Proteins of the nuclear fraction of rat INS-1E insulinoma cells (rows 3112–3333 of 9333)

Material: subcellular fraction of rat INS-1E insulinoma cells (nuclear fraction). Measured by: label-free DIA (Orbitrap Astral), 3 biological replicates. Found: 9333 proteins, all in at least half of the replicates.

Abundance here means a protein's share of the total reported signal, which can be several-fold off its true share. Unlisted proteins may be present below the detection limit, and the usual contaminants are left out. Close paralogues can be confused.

| gene | protein id | protein | share (ppm) |
| --- | --- | --- | --- |
| Plcxd3 | D4A1H2 | Phosphatidylinositol-specific phospholipase C, X domain containing 3 | 19 |
| Nmi | A0A8I6A371 | N-myc (and STAT) interactor | 19 |
| Comt | P22734 | Catechol O-methyltransferase | 19 |
| Gtf2h2 | A0JN27 | General transcription factor IIH subunit 2 | 19 |
| Tmem87a | A0A8I6ACY3 | Transmembrane protein 87A | 19 |
| Tp53i11 | B3DMA0 | Tumor protein p53-inducible protein 11 | 19 |
| Itgav | F1LZX9 | Integrin subunit alpha V | 19 |
| Ldb1 | A0A0G2JVQ2 | LIM domain binding 1 | 19 |
| Htatip2 | A0A0G2QC15 | Protein HTATIP2 | 19 |
| Enpp4 | A0ABK0LD45 | bis(5'-adenosyl)-triphosphatase | 19 |
| Agpat1 | A0ABK0L437 | 1-acyl-sn-glycerol-3-phosphate acyltransferase | 19 |
| Gpkow | G3V8Z3 | G-patch domain and KOW motifs-containing protein | 19 |
| Scp2 | A0A0G2KAC1 | Sterol carrier protein 2 | 19 |
| Bloc1s6 | Q4V8A6 | Biogenesis of lysosome-related organelles complex 1 subunit 6 | 19 |
| Itgb5 | A0A8I5ZKE8 | Integrin beta | 19 |
| Apex1 | P43138 | DNA repair nuclease/redox regulator APEX1 | 19 |
| Smn1 | O35876 | Survival motor neuron protein | 19 |
| Pitpnm2 | A0A8I6AUE0 | Phosphatidylinositol transfer protein, membrane-associated 2 | 19 |
| Fancg | A0A0G2JWL4 | FA complementation group G | 19 |
| Tmem63a | A0ABK0LPC4 | Transmembrane protein 63a | 19 |
| Ncald | Q5PQN0 | Neurocalcin-delta | 19 |
| B2m | P07151 | Beta-2-microglobulin | 19 |
| Celsr2 | G3V8P3 | Cadherin, EGF LAG seven-pass G-type receptor 2 | 19 |
| Dot1l | A0A8I5ZRT2 | Histone-lysine N-methyltransferase, H3 lysine-79 specific | 19 |
| Cdk7 | A0ABK0M280 | Cyclin-dependent kinase 7 | 19 |
| Ppil1 | Q4KLI4 | Peptidyl-prolyl cis-trans isomerase | 19 |
| Pnkp | A0A0G2JUH4 | Polynucleotide kinase 3'-phosphatase | 19 |
| Irf2bp2 | A0A8I5ZR43 | Interferon regulatory factor 2 binding protein 2 | 19 |
| Zdhhc17 | E9PTT0 | Palmitoyltransferase ZDHHC17 | 19 |
| Tmem163 | A9CMA6 | Transmembrane protein 163 | 19 |
| Ampd2 | Q02356 | AMP deaminase 2 | 19 |
| Kiaa0319l | A0A8I6APE1 | KIAA0319 like | 19 |
| Bckdhb | P35738 | 2-oxoisovalerate dehydrogenase subunit beta, mitochondrial | 19 |
| Slc39a7 | Q6MGB4 | Zinc transporter SLC39A7 | 19 |
| Cetn3 | G3V821 | Centrin-3 | 19 |
| Synm | G3V9G5 | Synemin | 19 |
| Asph | A0A8I5ZX44 | Aspartate-beta-hydroxylase | 19 |
| Polr2h | G3V678 | DNA-directed RNA polymerases I, II, and III subunit RPABC3 | 19 |
| Trim26 | A0ABK0L9U8 | Tripartite motif-containing 26 | 19 |
| Zscan21 | Q6AXN8 | Zinc finger and SCAN domain containing 21 | 19 |
| Krit1 | G3V8Z6 | Krev interaction trapped protein 1 | 19 |
| Ptges3 | P83868 | Prostaglandin E synthase 3 | 19 |
| Unc45a | Q32PZ3 | Protein unc-45 homolog A | 19 |
| Ctsb | Q6IN22 | Cathepsin B | 19 |
| Ctdnep1 | Q3B7T6 | CTD nuclear envelope phosphatase 1 | 19 |
| Maged1 | Q9ES73 | Melanoma-associated antigen D1 | 19 |
| Zswim3 | A0ABK0LZ54 | Zinc finger, SWIM-type containing 3 | 19 |
| Kdm7a | A0A8I6AQU2 | Lysine-specific demethylase 7A | 19 |
| Zfp655 | Q5RKG8 | Zinc finger protein 655 | 19 |
| Top2b | A0A8I5Y7L4 | DNA topoisomerase 2 | 19 |
| Rapgef5 | A0A8I6A853 | Rap guanine nucleotide exchange factor 5 | 19 |
| Wwc3 | M0R8P6 | WWC family member 3 | 19 |
| Kif20b | A0A8I6AFD4 | Kinesin family member 20B | 19 |
| Trim56 | A0A8I6G8D1 | E3 ubiquitin-protein ligase TRIM56 | 19 |
| Supv3l1 | Q5EBA1 | ATP-dependent RNA helicase SUPV3L1, mitochondrial | 19 |
| Mrpl32 | D4AEG6 | Large ribosomal subunit protein bL32m | 19 |
| Ttc7a | A0A0G2JX01 | Tetratricopeptide repeat domain 7A | 19 |
| Ufsp2 | Q5XIB4 | Ufm1-specific protease 2 | 19 |
| Cap1 | Q08163 | Adenylyl cyclase-associated protein 1 | 19 |
| Cmss1 | Q5FVR6 | Protein CMSS1 | 19 |
| Xpo7 | F1LQM9 | Exportin 7 | 19 |
| Zswim9 | D3ZHE3 | Zinc finger SWIM-type containing 9 | 19 |
| Wdr59 | A0A8I6G9F8 | WD repeat domain 59 | 19 |
| Kctd16 | A0ABK0M5I7 | Potassium channel tetramerization domain containing 16 | 18 |
| Dsc2 | D3ZJR7 | Desmocollin 2 | 18 |
| Nin | A0A8I6A7B7 | Ninein | 18 |
| Frg1 | D3ZZK8 | Protein FRG1 | 18 |
| Trak2 | Q8R2H7 | Trafficking kinesin-binding protein 2 | 18 |
| Trim3 | A0A8I5ZWR8 | RING-type E3 ubiquitin transferase | 18 |
| Gigyf1 | A0ABK0LD97 | GRB10 interacting GYF protein 1 | 18 |
| Snrpc | D3ZCL3 | U1 small nuclear ribonucleoprotein C | 18 |
| Mrpl19 | D4A4A9 | Large ribosomal subunit protein bL19m | 18 |
| Ephb2 | F1MAJ0 | receptor protein-tyrosine kinase | 18 |
| Rcc2 | F1LVV4 | Protein RCC2 | 18 |
| Septin9 | A0A8I5ZNH9 | Septin-9 | 18 |
| Topors | D3ZZE0 | RING-type E3 ubiquitin transferase | 18 |
| Tssc4 | Q5XIB1 | U5 small nuclear ribonucleoprotein TSSC4 | 18 |
| Wars1 | F8WFH8 | Tryptophan--tRNA ligase, cytoplasmic | 18 |
| Ykt6 | Q5EGY4 | Synaptobrevin homolog YKT6 | 18 |
| C9h6orf132 | A0A8I6A9H1 | Similar to human chromosome 6 open reading frame 132 | 18 |
| Usp3 | A0A8I6A351 | Ubiquitin carboxyl-terminal hydrolase | 18 |
| Srcap | A0A8I5ZYJ1 | Snf2-related CREBBP activator protein | 18 |
| Amot | A0A0G2JX94 | Angiomotin | 18 |
| Crtap | A0A096MK61 | Cartilage associated protein | 18 |
| Cyb5b | P04166 | Cytochrome b5 type B | 18 |
| Adcy6 | A0A0G2K429 | Adenylate cyclase type 6 | 18 |
| Kif27 | Q7M6Z5 | Kinesin-like protein KIF27 | 18 |
| Mrps26 | Q9EPJ3 | Small ribosomal subunit protein mS26 | 18 |
| Ap1s1 | F7EZ57 | AP complex subunit sigma | 18 |
| Apoo | A0A8I6A768 | MICOS complex subunit | 18 |
| Zfp644 | A0A8I6A9B0 | Zinc finger protein 644 | 18 |
| Tapbpl | A0ABK0LHB8 | TAP binding protein-like | 18 |
| Kdm5a | A0A096MJZ8 | [histone H3]-trimethyl-L-lysine(4) demethylase | 18 |
| Zfp768 | D3ZGK0 | Zinc finger protein 768 | 18 |
| Psmd4 | A6K2U1 | 26S proteasome non-ATPase regulatory subunit 4 | 18 |
| Alg5 | A0A8I6GIJ2 | Dolichyl-phosphate beta-glucosyltransferase | 18 |
| Ubp1 | A0A8I6GFC7 | Upstream-binding protein 1 | 18 |
| Tent2 | Q5U315 | Poly(A) RNA polymerase GLD2 | 18 |
| Dlgap3 | G3V7T8 | DLG associated protein 3 | 18 |
| Chic2 | G3V6A1 | Cysteine-rich hydrophobic domain 2 | 18 |
| Tars2 | Q68FW7 | Threonine--tRNA ligase, mitochondrial | 18 |
| Ash1l | A0A8I6A1E5 | Histone-lysine N-methyltransferase ASH1L | 18 |
| Stat5a | G3V8K7 | Signal transducer and activator of transcription | 18 |
| Ticrr | D3ZFP6 | TOPBP1-interacting checkpoint and replication regulator | 18 |
| Smurf2 | A0A8I5ZUV2 | HECT-type E3 ubiquitin transferase | 18 |
| Apmap | A0A8L2Q3J0 | Adipocyte plasma membrane-associated protein | 18 |
| Nat8f4 | M0RDW3 | N-acetyltransferase 8 (GCN5-related) family member 4 | 18 |
| Parn | A0A8J8Y7Y5 | Poly(A)-specific ribonuclease PARN | 18 |
| Macroh2a1 | Q02874 | Core histone macro-H2A.1 | 18 |
| Iffo1 | A0A8I6ACM7 | Intermediate filament family orphan 1 | 18 |
| Stn1 | A0A0H2UHR9 | CST complex subunit STN1 | 18 |
| Zbtb11 | D3ZDP9 | Zinc finger and BTB domain-containing protein 11 | 18 |
| Cenpe | D3ZV60 | Centromere-associated protein E | 18 |
| Appl2 | B4F779 | DCC-interacting protein 13-beta | 18 |
| Mrps10 | A0A8I6ALP1 | Small ribosomal subunit protein uS10m | 18 |
| Klhl7 | Q5XHZ6 | Kelch-like protein 7 | 18 |
| Sec24b | A0ABK0LR69 | SEC24 homolog B, COPII coat complex component | 18 |
| Akap17b | D3ZDR8 | A kinase (PRKA) anchor protein 17B | 18 |
| Thoc3 | A0ABZ3NNN9 | THO complex subunit 3 | 18 |
| Hmbox1 | A0ABK0LWA0 | Homeobox containing 1 | 18 |
| Zfp707l1 | A0A8I6AKJ2 | Zinc finger protein 707-like 1 | 18 |
| Cdk5rap2 | Q9JLH5 | CDK5 regulatory subunit-associated protein 2 | 18 |
| Kdm4b | A0A0G2JXG2 | [histone H3]-trimethyl-L-lysine(9) demethylase | 18 |
| Timm10 | P62074 | Mitochondrial import inner membrane translocase subunit Tim10 | 18 |
| Rbpms | A0A8I6G705 | RNA-binding protein with multiple splicing | 18 |
| Reep5 | B2RZ37 | Receptor expression-enhancing protein 5 | 18 |
| Arg1 | P07824 | Arginase-1 | 18 |
| Robo2 | A0ABK0KW91 | Roundabout guidance receptor 2 | 18 |
| Ralbp1 | Q5FVT1 | RalA-binding protein 1 | 18 |
| Wdr11 | A0A8I6ACB1 | WD repeat domain 11 | 18 |
| Sema4f | Q9Z143 | Semaphorin-4F | 18 |
| Dnajb2 | A0A8I6A3U5 | DnaJ heat shock protein family (Hsp40) member B2 | 18 |
| Cse1l | A0ABK0L107 | Exportin-2 | 18 |
| Pfkm | Q52KS1 | ATP-dependent 6-phosphofructokinase | 18 |
| Dlgap4 | A0A8I6GIC7 | DLG associated protein 4 | 18 |
| Rfc1 | A0A0G2JVK8 | Replication factor C subunit 1 | 18 |
| Morf4l2 | Q6QI89 | Mortality factor 4-like protein 2 | 18 |
| Decr1 | Q64591 | 2,4-dienoyl-CoA reductase [(3E)-enoyl-CoA-producing], mitochondrial | 18 |
| Map3k11 | Q66HA1 | Mitogen-activated protein kinase kinase kinase 11 | 18 |
| Trappc2b | D3ZVF4 | Trafficking protein particle complex subunit 2B | 18 |
| Znf689 | Q99PJ7 | Zinc finger protein 689 | 18 |
| Fhdc1 | D3ZL83 | FH2 domain-containing protein 1 | 18 |
| Creld1 | Q4V7F2 | Protein disulfide isomerase Creld1 | 18 |
| Tfb1m | A0A0G2JZ68 | rRNA adenine N(6)-methyltransferase | 18 |
| Cdc23 | A0A8I6AB31 | Cell division cycle 23 | 18 |
| Rras2 | Q5BJU0 | RAS related 2 | 18 |
| Hmgb2 | P52925 | High mobility group protein B2 | 18 |
| Ckap5 | A0A8I6ALB1 | Cytoskeleton-associated protein 5 | 18 |
| Sap30 | D3ZC08 | Sin3A associated protein 30 | 18 |
| Shoc2 | Q6AYI5 | Leucine-rich repeat protein SHOC-2 | 18 |
| Psma5 | Q6P9V6 | Proteasome subunit alpha type | 18 |
| Bop1 | Q562C2 | Ribosome biogenesis protein BOP1 | 17 |
| Pgam1 | P25113 | Phosphoglycerate mutase 1 | 17 |
| Prps1 | P60892 | Ribose-phosphate pyrophosphokinase 1 | 17 |
| Cenpb | A0A0G2KAW9 | Major centromere autoantigen B | 17 |
| Septin8 | A0A0G2K7G7 | Septin | 17 |
| Ccnc | A0A8I5ZM04 | Cyclin-C | 17 |
| Ralgapa2 | P86411 | Ral GTPase-activating protein subunit alpha-2 | 17 |
| Gdpd1 | Q0VGK4 | Lysophospholipase D GDPD1 | 17 |
| Cnpy2 | A0JN30 | Canopy FGF signaling regulator 2 | 17 |
| Ccdc127 | Q6PEB9 | Coiled-coil domain-containing protein 127 | 17 |
| Rgs12 | D4AB55 | Regulator of G-protein signaling 12 | 17 |
| Sbf1 | A0ABK0L7E2 | SET binding factor 1 | 17 |
| Bfar | Q5PQN2 | Bifunctional apoptosis regulator | 17 |
| Cdc16 | F7FE70 | Cell division cycle 16 | 17 |
| Bud13 | G3V8F3 | BUD13 homolog | 17 |
| Rhog | Q32PX6 | Rho-related GTP-binding protein RhoG | 17 |
| Bcl7b | B1H245 | BAF chromatin remodeling complex subunit BCL7B | 17 |
| Txnl1 | A0A0G2K737 | Thioredoxin-like 1 | 17 |
| Ranbp1 | A0A8I5ZTU5 | RAN binding protein 1 | 17 |
| Ktn1 | A0A8I6AJ62 | Kinectin 1 | 17 |
| Pik3r4 | P0C0R5 | Phosphoinositide 3-kinase regulatory subunit 4 | 17 |
| Babam2 | Q6P7Q1 | BRISC and BRCA1-A complex member 2 | 17 |
| Slc7a4 | B5DFJ0 | Solute carrier family 7, member 4 | 17 |
| Ptges2 | D4AE56 | Prostaglandin E synthase 2 | 17 |
| Ankrd17 | A0A8I6AAR9 | Ankyrin repeat domain-containing protein 17 | 17 |
| Pofut2 | D3ZUN5 | GDP-fucose protein O-fucosyltransferase 2 | 17 |
| Vamp3 | P63025 | Vesicle-associated membrane protein 3 | 17 |
| Mtarc2 | O88994 | Mitochondrial amidoxime reducing component 2 | 17 |
| Nsun5 | G3V660 | 28S rRNA (cytosine-C(5))-methyltransferase | 17 |
| Aplp1 | F1LRS5 | Amyloid beta precursor like protein 1 | 17 |
| Ei24 | Q4KM77 | Etoposide-induced protein 2.4 homolog | 17 |
| Ak3 | Q6P2A5 | GTP:AMP phosphotransferase AK3, mitochondrial | 17 |
| Atp2c2 | Q8R4C1 | Calcium-transporting ATPase type 2C member 2 | 17 |
| Mbnl1 | A0A8I6B1J2 | Muscleblind-like protein 1 | 17 |
| Tent4b | A0A8I6G9A0 | Terminal nucleotidyltransferase 4B | 17 |
| Zfyve9 | D3ZDC7 | Zinc finger FYVE domain-containing protein | 17 |
| Mcoln1 | A0A8I6AQ69 | Mucolipin TRP cation channel 1 | 17 |
| Adrm1 | Q9JMB5 | Proteasomal ubiquitin receptor ADRM1 | 17 |
| Twnk | A0ABK0LFN5 | Twinkle mtDNA helicase | 17 |
| Ltn1 | F1M9Q3 | E3 ubiquitin-protein ligase listerin | 17 |
| Tcf12 | P51514 | Transcription factor 12 | 17 |
| Aldh9a1 | A0A0G2JSI1 | 4-trimethylaminobutyraldehyde dehydrogenase | 17 |
| Prrc2b | D3ZZ51 | Proline-rich coiled-coil 2B | 17 |
| Dnm3 | A0A8I6A8P1 | dynamin GTPase | 17 |
| Zfp318 | F1M0H0 | Zinc finger protein 318 | 17 |
| Hspa1a/Hspa1b | P0DMW0 | Heat shock 70 kDa protein 1A | 17 |
| C4a | A0ABZ3NN72 | Complement C4B | 17 |
| Mnat1 | A0A8I5ZYY1 | CDK-activating kinase assembly factor MAT1 | 17 |
| Rps6ka3 | A0ABK0L4K6 | Ribosomal protein S6 kinase | 17 |
| Fmnl3 | A0A8I6ART4 | Formin-like 3 | 17 |
| Mapk8ip2 | G3V9M2 | C-Jun-amino-terminal kinase-interacting protein 2 | 17 |
| Txndc12 | Q498E0 | Thioredoxin domain-containing protein 12 | 17 |
| Igfbp7 | F1M9B2 | Insulin-like growth factor binding protein 7 | 17 |
| Glt8d1 | Q6AYF6 | Glycosyltransferase 8 domain-containing protein 1 | 17 |
| Mrps33 | Q0ZFS4 | Small ribosomal subunit protein mS33 | 17 |
| Slc4a2 | A0A8I5Y5U0 | Anion exchange protein | 17 |
| Psd | G3V8J5 | Pleckstrin and Sec7 domain containing | 17 |
| Dguok | A0A0G2K478 | Deoxyguanosine kinase | 17 |
| Slc25a51 | Q52KK3 | Mitochondrial nicotinamide adenine dinucleotide transporter SLC25A51 | 17 |
| Hars1 | A0A8J8YFS5 | Histidine--tRNA ligase, cytoplasmic | 17 |
| Slc7a14 | D3ZSU3 | Solute carrier family 7, member 14 | 17 |
| Arid5b | A0A8I6AEL5 | AT-rich interactive domain-containing protein 5B | 17 |
| Prrc2c | A0ABK0LXS5 | Proline-rich coiled-coil 2C | 17 |
| L3mbtl2 | Q3MIF2 | Lethal(3)malignant brain tumor-like protein 2 | 17 |
| Rbx1 | A0A0G2JUC8 | cullin-RING-type E3 NEDD8 transferase | 17 |
| Svip | P0C0A9 | Small VCP/p97-interacting protein | 17 |
| Q6AY64 | Q6AY64 | UPF0669 protein C6orf120 homolog | 17 |
| Tnks1bp1 | D3ZF26 | Tankyrase 1 binding protein 1 | 17 |
| Ubqln1 | A0A8I5ZXD7 | Ubiquilin 1 | 17 |
| Gzf1 | D3ZUU2 | GDNF-inducible zinc finger protein 1 | 17 |
| Wrn | A0A8I6AI75 | DNA 3'-5' helicase | 17 |